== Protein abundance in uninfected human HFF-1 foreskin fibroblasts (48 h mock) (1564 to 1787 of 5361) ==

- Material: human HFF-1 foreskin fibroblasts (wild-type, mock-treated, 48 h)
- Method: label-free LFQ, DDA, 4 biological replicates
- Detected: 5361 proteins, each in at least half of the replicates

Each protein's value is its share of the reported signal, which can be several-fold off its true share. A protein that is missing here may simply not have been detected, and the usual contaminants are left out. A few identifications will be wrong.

1564. NUP153: 78 ppm
1565. CIRBP: 78 ppm
1566. DDX27: 78 ppm
1567. GIGYF2: 78 ppm
1568. NBAS: 77 ppm
1569. RHOG: 77 ppm
1570. SEC11A: 77 ppm
1571. DHCR24: 77 ppm
1572. RPL37A: 77 ppm
1573. RFC2: 77 ppm
1574. LAMB2: 77 ppm
1575. CAV2: 77 ppm
1576. NDUFA10: 77 ppm
1577. P3H4: 77 ppm
1578. ARPC1A: 77 ppm
1579. TM9SF4: 77 ppm
1580. TIMM44: 77 ppm
1581. SNX6: 77 ppm
1582. ATP6V1E1: 77 ppm
1583. CSTF2: 77 ppm
1584. LOX: 77 ppm
1585. ACAT2: 77 ppm
1586. TRIO: 77 ppm
1587. PDCD10: 77 ppm
1588. GOPC: 76 ppm
1589. LRRFIP2: 76 ppm
1590. AGPS: 76 ppm
1591. PREP: 76 ppm
1592. SCRIB: 76 ppm
1593. NHERF2: 76 ppm
1594. SART3: 76 ppm
1595. WFS1: 76 ppm
1596. DNAJB4: 76 ppm
1597. CRKL: 76 ppm
1598. MYO1E: 76 ppm
1599. DDX18: 75 ppm
1600. MTCH1: 75 ppm
1601. UQCRB: 75 ppm
1602. DAG1: 75 ppm
1603. ATP6V0C: 75 ppm
1604. FAM98B: 75 ppm
1605. SMU1: 75 ppm
1606. PSMB8: 75 ppm
1607. HBS1L: 75 ppm
1608. CD9: 75 ppm
1609. MMS19: 75 ppm
1610. IWS1: 75 ppm
1611. NUP62: 74 ppm
1612. HMOX1: 74 ppm
1613. YIPF5: 74 ppm
1614. PLXNA1: 74 ppm
1615. SUMO1: 74 ppm
1616. OSBP: 74 ppm
1617. PDS5A: 74 ppm
1618. PARP4: 74 ppm
1619. SEC24B: 74 ppm
1620. BAG6: 74 ppm
1621. CKB: 74 ppm
1622. HNRNPLL: 74 ppm
1623. KGD4: 74 ppm
1624. JPT2: 74 ppm
1625. SH3KBP1: 73 ppm
1626. ARL3: 73 ppm
1627. PLD3: 73 ppm
1628. RAB3GAP1: 73 ppm
1629. SYPL1: 73 ppm
1630. PPME1: 73 ppm
1631. DNAJB1: 72 ppm
1632. ARFIP1: 72 ppm
1633. NUP54: 72 ppm
1634. PELP1: 72 ppm
1635. U2SURP: 72 ppm
1636. ABHD10: 72 ppm
1637. DYNLT1: 72 ppm
1638. EFHD2: 72 ppm
1639. CTBP2: 72 ppm
1640. DIS3: 72 ppm
1641. CLTB: 72 ppm
1642. MTX2: 71 ppm
1643. CHP1: 71 ppm
1644. MEAK7: 71 ppm
1645. MGLL: 71 ppm
1646. COL5A2: 71 ppm
1647. STX4: 71 ppm
1648. BAZ1B: 71 ppm
1649. ME2: 71 ppm
1650. CPPED1: 71 ppm
1651. PDGFRA: 71 ppm
1652. CYC1: 71 ppm
1653. NCSTN: 71 ppm
1654. ABCC1: 71 ppm
1655. CNTNAP1: 70 ppm
1656. ASNS: 70 ppm
1657. LNPK: 70 ppm
1658. ITPA: 70 ppm
1659. NDUFAB1: 70 ppm
1660. CPSF7: 70 ppm
1661. ATP6V1H: 70 ppm
1662. TRIP11: 70 ppm
1663. GIPC1: 70 ppm
1664. ATXN2: 70 ppm
1665. CAB39: 70 ppm
1666. MICAL1: 70 ppm
1667. LEMD2: 69 ppm
1668. H1-3: 69 ppm
1669. TJP2: 69 ppm
1670. EXOC7: 69 ppm
1671. OGT: 69 ppm
1672. FTSJ3: 69 ppm
1673. HIP1: 69 ppm
1674. COPS8: 69 ppm
1675. SUPT5H: 69 ppm
1676. ACOT1/ACOT2: 69 ppm
1677. FMC1/LUC7L2: 69 ppm
1678. SCRN1: 69 ppm
1679. ARMCX3: 69 ppm
1680. HEBP1: 69 ppm
1681. STING1: 69 ppm
1682. FAT1: 69 ppm
1683. AKR1C1/AKR1C3: 69 ppm
1684. ATXN10: 68 ppm
1685. HTATSF1: 68 ppm
1686. TBCB: 68 ppm
1687. SNW1: 68 ppm
1688. SRRM1: 68 ppm
1689. GLOD4: 68 ppm
1690. CSNK1A1: 68 ppm
1691. RTN3: 68 ppm
1692. AGK: 68 ppm
1693. ACOX1: 68 ppm
1694. DIABLO: 68 ppm
1695. MTAP: 68 ppm
1696. CUL3: 68 ppm
1697. NUP107: 68 ppm
1698. PRKCA: 68 ppm
1699. MTOR: 68 ppm
1700. ADPGK: 68 ppm
1701. ALG2: 68 ppm
1702. TPBG: 68 ppm
1703. PMPCA: 68 ppm
1704. APOL2: 67 ppm
1705. HNRNPH2: 67 ppm
1706. MGAT1: 67 ppm
1707. SKIC2: 67 ppm
1708. METAP1: 67 ppm
1709. PRKAA1: 67 ppm
1710. TMEM263: 67 ppm
1711. UBXN7: 67 ppm
1712. XPOT: 67 ppm
1713. SUMF2: 67 ppm
1714. ZW10: 67 ppm
1715. CHTOP: 67 ppm
1716. FNDC3A: 67 ppm
1717. TP53I3: 67 ppm
1718. STAM2: 67 ppm
1719. AKR7A2: 67 ppm
1720. COX6C: 67 ppm
1721. CUL4A: 67 ppm
1722. TIPRL: 67 ppm
1723. NDUFA12: 66 ppm
1724. RBM12: 66 ppm
1725. HMGB3: 66 ppm
1726. SORBS3: 66 ppm
1727. NDUFS4: 66 ppm
1728. WDR36: 66 ppm
1729. ARHGAP18: 66 ppm
1730. PEX14: 66 ppm
1731. ANKFY1: 66 ppm
1732. CD81: 66 ppm
1733. DHCR7: 66 ppm
1734. FAH: 66 ppm
1735. NUP160: 66 ppm
1736. COLEC12: 66 ppm
1737. OPTN: 66 ppm
1738. GMPPB: 66 ppm
1739. DCTN3: 65 ppm
1740. TBL1XR1: 65 ppm
1741. RMDN3: 65 ppm
1742. PRRC1: 65 ppm
1743. SERPINE1: 65 ppm
1744. PFDN1: 65 ppm
1745. PABPN1: 65 ppm
1746. POLDIP2: 65 ppm
1747. NIBAN1: 65 ppm
1748. PON2: 65 ppm
1749. NLN: 65 ppm
1750. PCNP: 65 ppm
1751. CSNK2A2: 65 ppm
1752. FECH: 65 ppm
1753. ZNF326: 65 ppm
1754. AMPD2: 64 ppm
1755. UTP20: 64 ppm
1756. NAPG: 64 ppm
1757. MSH2: 64 ppm
1758. ATP5MF: 64 ppm
1759. SF3A2: 64 ppm
1760. ADSL: 64 ppm
1761. MAP4K4: 64 ppm
1762. TOMM34: 64 ppm
1763. NDUFV2: 64 ppm
1764. STAM: 63 ppm
1765. NAE1: 63 ppm
1766. ITPR3: 63 ppm
1767. MAGT1: 63 ppm
1768. MAPK3: 63 ppm
1769. NID2: 63 ppm
1770. TMX2: 63 ppm
1771. VPS29: 63 ppm
1772. SLC25A13: 63 ppm
1773. PRPF3: 63 ppm
1774. ATP6V1C1: 63 ppm
1775. MCU: 62 ppm
1776. MYO9B: 62 ppm
1777. NCBP1: 62 ppm
1778. SLC2A1: 62 ppm
1779. PGAM5: 62 ppm
1780. PDCD6: 62 ppm
1781. PFDN5: 62 ppm
1782. SQSTM1: 62 ppm
1783. TRMT112: 62 ppm
1784. CD47: 62 ppm
1785. GJA1: 62 ppm
1786. CCDC124: 62 ppm
1787. NAGLU: 62 ppm